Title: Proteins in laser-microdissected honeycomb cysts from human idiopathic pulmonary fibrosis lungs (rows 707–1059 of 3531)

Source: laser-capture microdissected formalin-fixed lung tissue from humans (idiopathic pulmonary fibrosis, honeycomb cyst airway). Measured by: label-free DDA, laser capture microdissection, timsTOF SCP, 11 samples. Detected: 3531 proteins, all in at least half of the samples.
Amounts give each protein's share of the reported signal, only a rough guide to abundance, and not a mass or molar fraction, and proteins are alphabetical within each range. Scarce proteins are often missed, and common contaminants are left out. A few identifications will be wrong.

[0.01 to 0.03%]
- A2ML1 – Alpha-2-macroglobulin-like protein 1
- AAK1 – AP2-associated protein kinase 1
- ACAA2 – 3-ketoacyl-CoA thiolase, mitochondrial
- ACAD8 – Isobutyryl-CoA dehydrogenase, mitochondrial
- ACADS – Short-chain specific acyl-CoA dehydrogenase, mitochondrial
- ACADSB – Short/branched chain specific acyl-CoA dehydrogenase, mitochondrial
- ACOT9 – Acyl-coenzyme A thioesterase 9, mitochondrial
- ACP1 – Low molecular weight phosphotyrosine protein phosphatase
- ACSL1 – Long-chain-fatty-acid--CoA ligase 1
- ACSL5 – Long-chain-fatty-acid--CoA ligase 5
- ADD1 – Alpha-adducin
- ADD3 – Gamma-adducin
- AGL – Glycogen debranching enzyme
- AHSA1 – Activator of 90 kDa heat shock protein ATPase homolog 1
- AKAP9 – A-kinase anchor protein 9
- AKR1B1 – Aldo-keto reductase family 1 member B1
- ALDH18A1 – Delta-1-pyrroline-5-carboxylate synthase
- ALDH4A1 – Delta-1-pyrroline-5-carboxylate dehydrogenase, mitochondrial
- ALDOC – Fructose-bisphosphate aldolase C
- ALYREF – THO complex subunit 4
- AP2A2 – AP-2 complex subunit alpha-2
- AP3B1 – AP-3 complex subunit beta-1
- APEH – Acylamino-acid-releasing enzyme
- APEX1 – DNA repair nuclease/redox regulator APEX1
- APMAP – Adipocyte plasma membrane-associated protein
- APOD – Apolipoprotein D
- ARHGAP1 – Rho GTPase-activating protein 1
- ARL6IP5 – PRA1 family protein 3
- ARPC3 – Actin-related protein 2/3 complex subunit 3
- ARPC5 – Actin-related protein 2/3 complex subunit 5
- ASL – Argininosuccinate lyase
- ASPH – Aspartyl/asparaginyl beta-hydroxylase
- ATL3 – Atlastin-3
- ATP2B4 – Plasma membrane calcium-transporting ATPase 4
- ATP5F1C – ATP synthase F(1) complex subunit gamma, mitochondrial
- ATP5F1D – ATP synthase F(1) complex subunit delta, mitochondrial
- ATP5IF1 – ATPase inhibitor, mitochondrial
- ATP5PB – ATP synthase peripheral stalk subunit b, mitochondrial
- ATP6V0C – V-type proton ATPase 16 kDa proteolipid subunit c
- ATP6V1E1 – V-type proton ATPase subunit E 1
- B2M – Beta-2-microglobulin
- BAIAP2 – BAR/IMD domain-containing adapter protein 2
- BCKDHA – 2-oxoisovalerate dehydrogenase subunit alpha, mitochondrial
- BDH2 – Dehydrogenase/reductase SDR family member 6
- BLVRA – Biliverdin reductase A
- BNIP1 – Vesicle transport protein SEC20
- BPNT1 – 3'(2'),5'-bisphosphate nucleotidase 1
- BUB3 – Mitotic checkpoint protein BUB3
- C1orf87 – Uncharacterized protein C1orf87
- CA2 – Carbonic anhydrase 2
- CALU – Calumenin
- CAPZA2 – F-actin-capping protein subunit alpha-2
- CBX3 – Chromobox protein homolog 3
- CD47 – Leukocyte surface antigen CD47
- CD74 – HLA class II histocompatibility antigen gamma chain
- CD9 – CD9 antigen
- CDC37 – Hsp90 co-chaperone Cdc37
- CDC42BPB – Serine/threonine-protein kinase MRCK beta
- CDH3 – Cadherin-3
- CEACAM6 – Cell adhesion molecule CEACAM6
- CFAP57 – Cilia- and flagella-associated protein 57
- CFB – Complement factor B
- CGN – Cingulin
- CHCHD3 – MICOS complex subunit MIC19
- CHD4 – Chromodomain-helicase-DNA-binding protein 4
- CHMP4B – Charged multivesicular body protein 4b
- CIRBP – Cold-inducible RNA-binding protein
- CLTA – Clathrin light chain A
- CLTB – Clathrin light chain B
- COL6A2 – Collagen alpha-2(VI) chain
- COX4I1 – Cytochrome c oxidase subunit 4 isoform 1, mitochondrial
- COX6B1 – Cytochrome c oxidase subunit 6B1
- CPT2 – Carnitine O-palmitoyltransferase 2, mitochondrial
- CRIP1 – Cysteine-rich protein 1
- CROCC2 – Ciliary rootlet coiled-coil protein 2
- CRYZ – Quinone oxidoreductase
- CSE1L – Exportin-2
- CTSZ – Cathepsin Z
- CYRIB – CYFIP-related Rac1 interactor B
- DAD1 – Dolichyl-diphosphooligosaccharide--protein glycosyltransferase subunit DAD1
- DBI – Acyl-CoA-binding protein
- DBNL – Drebrin-like protein
- DCTN2 – Dynactin subunit 2
- DCXR – L-xylulose reductase
- DDX19A – ATP-dependent RNA helicase DDX19A
- DDX46 – Probable ATP-dependent RNA helicase DDX46
- DIABLO – Diablo IAP-binding mitochondrial protein
- DLAT – Dihydrolipoyllysine-residue acetyltransferase component of pyruvate dehydrogenase complex, mitochondrial
- DNAH10 – Dynein axonemal heavy chain 10
- DNPEP – Aspartyl aminopeptidase
- DOCK1 – Dedicator of cytokinesis protein 1
- DPP3 – Dipeptidyl peptidase 3
- DPP7 – Dipeptidyl peptidase 2
- DST – Dystonin
- DYNLRB1 – Dynein light chain roadblock-type 1
- ECI1 – Enoyl-CoA delta isomerase 1, mitochondrial
- ECM1 – Extracellular matrix protein 1
- EEF1B2 – Elongation factor 1-beta
- EFHC1 – EF-hand domain-containing protein 1
- EFHC2 – EF-hand domain-containing family member C2
- EFTUD2 – 116 kDa U5 small nuclear ribonucleoprotein component
- EIF2S2 – Eukaryotic translation initiation factor 2 subunit 2
- EIF3B – Eukaryotic translation initiation factor 3 subunit B
- EIF3C – Eukaryotic translation initiation factor 3 subunit C
- EIF3E – Eukaryotic translation initiation factor 3 subunit E
- EIF3F – Eukaryotic translation initiation factor 3 subunit F
- EIF3I – Eukaryotic translation initiation factor 3 subunit I
- EIF3L – Eukaryotic translation initiation factor 3 subunit L
- EIF4B – Eukaryotic translation initiation factor 4B
- EIF4H – Eukaryotic translation initiation factor 4H
- EIF5A – Eukaryotic translation initiation factor 5A-1
- EPB41L1 – Band 4.1-like protein 1
- EPS8L2 – Epidermal growth factor receptor kinase substrate 8-like protein 2
- ERAP1 – Endoplasmic reticulum aminopeptidase 1
- ESYT2 – Extended synaptotagmin-2
- EWSR1 – RNA-binding protein EWS
- FAM120A – Constitutive coactivator of PPAR-gamma-like protein 1
- FGD6 – FYVE, RhoGEF and PH domain-containing protein 6
- FGG – Fibrinogen gamma chain
- FKBP4 – Peptidyl-prolyl cis-trans isomerase FKBP4
- FLII – Protein flightless-1 homolog
- FUBP3 – Far upstream element-binding protein 3
- FYCO1 – FYVE and coiled-coil domain-containing protein 1
- GALNT7 – N-acetylgalactosaminyltransferase 7
- GCN1 – Stalled ribosome sensor GCN1
- GFUS – GDP-L-fucose synthase
- GGH – Gamma-glutamyl hydrolase
- GLIPR2 – Golgi-associated plant pathogenesis-related protein 1
- GOLGA4 – Golgin subfamily A member 4
- GOLM1 – Golgi membrane protein 1
- GPX1 – Glutathione peroxidase 1
- GSTO1 – Glutathione S-transferase omega-1
- HAL – Histidine ammonia-lyase
- HEBP2 – Heme-binding protein 2
- HEXB – Beta-hexosaminidase subunit beta
- HIBADH – 3-hydroxyisobutyrate dehydrogenase, mitochondrial
- HIBCH – 3-hydroxyisobutyryl-CoA hydrolase, mitochondrial
- HINT1 – Adenosine 5'-monophosphoramidase HINT1
- HLA-A – HLA class I histocompatibility antigen, A alpha chain
- HLA-B – HLA class I histocompatibility antigen, B alpha chain
- HLA-DRA – HLA class II histocompatibility antigen, DR alpha chain
- HLA-DRB1 – HLA class II histocompatibility antigen, DRB1 beta chain
- HNMT – Histamine N-methyltransferase
- HNRNPDL – Heterogeneous nuclear ribonucleoprotein D-like
- HPX – Hemopexin
- HSDL2 – Hydroxysteroid dehydrogenase-like protein 2
- HSPG2 – Basement membrane-specific heparan sulfate proteoglycan core protein
- IDH3A – Isocitrate dehydrogenase [NAD] subunit alpha, mitochondrial
- IFI16 – Gamma-interferon-inducible protein 16
- IFT172 – Intraflagellar transport protein 172 homolog
- IFT74 – Intraflagellar transport protein 74 homolog
- IFT88 – Intraflagellar transport protein 88 homolog
- IGHV3-30 – Immunoglobulin heavy variable 3-30
- IGHV3-7 – Immunoglobulin heavy variable 3-7
- IGKV3-20 – Immunoglobulin kappa variable 3-20
- IGLC3 – Immunoglobulin lambda constant 3
- IQGAP2 – Ras GTPase-activating-like protein IQGAP2
- ITGB1 – Integrin beta-1
- IVD – Isovaleryl-CoA dehydrogenase, mitochondrial
- JPT2 – Jupiter microtubule associated homolog 2
- KIF13B – Kinesin-like protein KIF13B
- LAMP1 – Lysosome-associated membrane glycoprotein 1
- LCN2 – Neutrophil gelatinase-associated lipocalin
- LGALS3BP – Galectin-3-binding protein
- LIN7C – Protein lin-7 homolog C
- LONP1 – Lon protease homolog, mitochondrial
- LTBP2 – Latent-transforming growth factor beta-binding protein 2
- LUC7L2 – Putative RNA-binding protein Luc7-like 2
- LUM – Lumican
- LXN – Latexin
- LYPLA1 – Acyl-protein thioesterase 1
- MAGT1 – Dolichyl-diphosphooligosaccharide--protein glycosyltransferase subunit MAGT1
- MAOB – Amine oxidase [flavin-containing] B
- MAP1A – Microtubule-associated protein 1A
- MAP3K7 – Mitogen-activated protein kinase kinase kinase 7
- MAP9 – Microtubule-associated protein 9
- MAPRE1 – Microtubule-associated protein RP/EB family member 1
- MARCKS – Myristoylated alanine-rich C-kinase substrate
- MARS1 – Methionine--tRNA ligase, cytoplasmic
- MCCC2 – Methylcrotonoyl-CoA carboxylase beta chain, mitochondrial
- MCU – Calcium uniporter protein, mitochondrial
- MIA3 – Transport and Golgi organization protein 1 homolog
- MLEC – Malectin
- MLF1 – Myeloid leukemia factor 1
- MOGS – Mannosyl-oligosaccharide glucosidase
- MRPS26 – Small ribosomal subunit protein mS26
- MTDH – Protein LYRIC
- MYDGF – Myeloid-derived growth factor
- MYH3 – Myosin-3
- MYO1C – Unconventional myosin-Ic
- MYO1D – Unconventional myosin-Id
- NAMPT – Nicotinamide phosphoribosyltransferase
- NAP1L4 – Nucleosome assembly protein 1-like 4
- NAPRT – Nicotinate phosphoribosyltransferase
- NCKAP1 – Nck-associated protein 1
- NCLN – BOS complex subunit NCLN
- NDUFA10 – NADH dehydrogenase [ubiquinone] 1 alpha subcomplex subunit 10, mitochondrial
- NDUFA4 – Cytochrome c oxidase subunit NDUFA4
- NIPSNAP1 – Protein NipSnap homolog 1
- NIT2 – Omega-amidase NIT2
- NPM1 – Nucleophosmin
- NSFL1C – NSFL1 cofactor p47
- NUCB1 – Nucleobindin-1
- NUP93 – Nuclear pore complex protein Nup93
- NUP98 – Nuclear pore complex protein Nup98-Nup96
- ODAD1 – Outer dynein arm-docking complex subunit 1
- ODAD4 – Outer dynein arm-docking complex subunit 4
- OTUB1 – Ubiquitin thioesterase OTUB1
- PACSIN2 – Protein kinase C and casein kinase substrate in neurons protein 2
- PAICS – Bifunctional phosphoribosylaminoimidazole carboxylase/phosphoribosylaminoimidazole succinocarboxamide synthetase
- PARP1 – Poly [ADP-ribose] polymerase 1
- PARP4 – Protein mono-ADP-ribosyltransferase PARP4
- PCMT1 – Protein-L-isoaspartate(D-aspartate) O-methyltransferase
- PDAP1 – 28 kDa heat- and acid-stable phosphoprotein
- PDCD5 – Programmed cell death protein 5
- PDHA1 – Pyruvate dehydrogenase E1 component subunit alpha, somatic form, mitochondrial
- PDLIM2 – PDZ and LIM domain protein 2
- PDXK – Pyridoxal kinase
- PFKP – ATP-dependent 6-phosphofructokinase, platelet type
- PHGDH – D-3-phosphoglycerate dehydrogenase
- PLP2 – Proteolipid protein 2
- PLS1 – Plastin-1
- PLS3 – Plastin-3
- PPOX – Protoporphyrinogen oxidase
- PRMT1 – Protein arginine N-methyltransferase 1
- PRPF19 – Pre-mRNA-processing factor 19
- PRPF6 – Pre-mRNA-processing factor 6
- PSMA2 – Proteasome subunit alpha type-2
- PSMB2 – Proteasome subunit beta type-2
- PSMB3 – Proteasome subunit beta type-3
- PSMB5 – Proteasome subunit beta type-5
- PSMB6 – Proteasome subunit beta type-6
- PSMC1 – 26S proteasome regulatory subunit 4
- PSMC3 – 26S proteasome regulatory subunit 6A
- PSMD1 – 26S proteasome non-ATPase regulatory subunit 1
- PSMD11 – 26S proteasome non-ATPase regulatory subunit 11
- PSMD5 – 26S proteasome non-ATPase regulatory subunit 5
- PSME2 – Proteasome activator complex subunit 2
- PTBP3 – Polypyrimidine tract-binding protein 3
- PTGES3 – Prostaglandin E synthase 3
- PTGR1 – Prostaglandin reductase 1
- PTMS – Parathymosin
- QSOX1 – Sulfhydryl oxidase 1
- RAB10 – Ras-related protein Rab-10
- RBBP4 – Histone-binding protein RBBP4
- RBM8A – RNA-binding protein 8A
- RCN1 – Reticulocalbin-1
- RMDN1 – Regulator of microtubule dynamics protein 1
- RPL10 – Large ribosomal subunit protein uL16
- RPL18A – Large ribosomal subunit protein eL20
- RPL21 – Large ribosomal subunit protein eL21
- RPL29 – Large ribosomal subunit protein eL29
- RPL32 – Large ribosomal subunit protein eL32
- RPL34 – Large ribosomal subunit protein eL34
- RPL35 – Large ribosomal subunit protein uL29
- RPS10 – Small ribosomal subunit protein eS10
- RPS20 – Small ribosomal subunit protein uS10
- RPS23 – Small ribosomal subunit protein uS12
- RPS24 – Small ribosomal subunit protein eS24
- RPS27 – Small ribosomal subunit protein eS27
- RSPH4A – Radial spoke head protein 4 homolog A
- S100A14 – Protein S100-A14
- SCARB2 – Lysosome membrane protein 2
- SCFD1 – Sec1 family domain-containing protein 1
- SCGB1D2 – Secretoglobin family 1D member 2
- SCGB3A1 – Secretoglobin family 3A member 1
- SCLT1 – Sodium channel and clathrin linker 1
- SCP2 – Sterol carrier protein 2
- SCPEP1 – Retinoid-inducible serine carboxypeptidase
- SEC16A – Protein transport protein Sec16A
- SEC23B – Protein transport protein Sec23B
- SEC24C – Protein transport protein Sec24C
- SEC61A1 – Protein transport protein Sec61 subunit alpha isoform 1
- SEPTIN11 – Septin-11
- SEPTIN2 – Septin-2
- SEPTIN7 – Septin-7
- SERPINA12 – Serpin A12
- SERPINA3 – Alpha-1-antichymotrypsin
- SERPINC1 – Antithrombin-III
- SERPINF1 – Pigment epithelium-derived factor
- SERPINH1 – Serpin H1
- SF3A1 – Splicing factor 3A subunit 1
- SH3BGRL3 – SH3 domain-binding glutamic acid-rich-like protein 3
- SLC25A11 – Mitochondrial 2-oxoglutarate/malate carrier protein
- SLC30A9 – Proton-coupled zinc antiporter SLC30A9, mitochondrial
- SLC34A2 – Sodium-dependent phosphate transport protein 2B
- SMC1A – Structural maintenance of chromosomes protein 1A
- SMC3 – Structural maintenance of chromosomes protein 3
- SNRPA – U1 small nuclear ribonucleoprotein A
- SNRPD3 – Small nuclear ribonucleoprotein Sm D3
- SNX3 – Sorting nexin-3
- SOD1 – Superoxide dismutase [Cu-Zn]
- SOD2 – Superoxide dismutase [Mn], mitochondrial
- SON – Protein SON
- SPR – Sepiapterin reductase
- STING1 – Stimulator of interferon genes protein
- STOML2 – Stomatin-like protein 2, mitochondrial
- STT3A – Dolichyl-diphosphooligosaccharide--protein glycosyltransferase subunit STT3A
- STT3B – Dolichyl-diphosphooligosaccharide--protein glycosyltransferase subunit STT3B
- STX7 – Syntaxin-7
- SUGT1 – Protein SGT1 homolog
- SUMF2 – Inactive C-alpha-formylglycine-generating enzyme 2
- SURF4 – Surfeit locus protein 4
- SYNE1 – Nesprin-1
- SYTL1 – Synaptotagmin-like protein 1
- TARDBP – TAR DNA-binding protein 43
- TEKT1 – Tektin-1
- TEKT2 – Tektin-2
- TEKT3 – Tektin-3
- TES – Testin
- THRAP3 – Thyroid hormone receptor-associated protein 3
- TJP2 – Tight junction protein 2
- TJP3 – Tight junction protein ZO-3
- TKFC – Triokinase/FMN cyclase
- TM9SF3 – Transmembrane 9 superfamily member 3
- TMED9 – Transmembrane emp24 domain-containing protein 9
- TMEM43 – Transmembrane protein 43
- TMOD3 – Tropomodulin-3
- TMPO – Lamina-associated polypeptide 2, isoforms beta/gamma
- TMSB10 – Thymosin beta-10
- TMX1 – Thioredoxin-related transmembrane protein 1
- TNC – Tenascin
- TOMM34 – Mitochondrial import receptor subunit TOM34
- TOMM70 – Mitochondrial import receptor subunit TOM70
- TP53BP1 – TP53-binding protein 1
- TPM1 – Tropomyosin alpha-1 chain
- TPP2 – Tripeptidyl-peptidase 2
- TPSB2 – Tryptase beta-2
- TRA2B – Transformer-2 protein homolog beta
- TRAP1 – Heat shock protein 75 kDa, mitochondrial
- TRIM25 – E3 ubiquitin/ISG15 ligase TRIM25
- TRIM29 – Tripartite motif-containing protein 29
- TST – Thiosulfate sulfurtransferase
- TUBA4A – Tubulin alpha-4A chain
- TWF1 – Twinfilin-1
- TXNDC5 – Thioredoxin domain-containing protein 5
- TXNL1 – Thioredoxin-like protein 1
- UBE2N – Ubiquitin-conjugating enzyme E2 N
- UBR4 – E3 ubiquitin-protein ligase UBR4
- UPF1 – Regulator of nonsense transcripts 1
- USP14 – Ubiquitin carboxyl-terminal hydrolase 14
- USP7 – Ubiquitin carboxyl-terminal hydrolase 7
- USP9X – Ubiquitin carboxyl-terminal hydrolase 9X
- VAMP3 – Vesicle-associated membrane protein 3
- VAMP8 – Vesicle-associated membrane protein 8
- VAPB – Vesicle-associated membrane protein-associated protein B/C
- VPS13C – Intermembrane lipid transfer protein VPS13C
- VWA5A – von Willebrand factor A domain-containing protein 5A
- WARS1 – Tryptophan--tRNA ligase, cytoplasmic
- XPO1 – Exportin-1
- YARS1 – Tyrosine--tRNA ligase, cytoplasmic
- YBX3 – Y-box-binding protein 3
- ZC3HAV1 – Zinc finger CCCH-type antiviral protein 1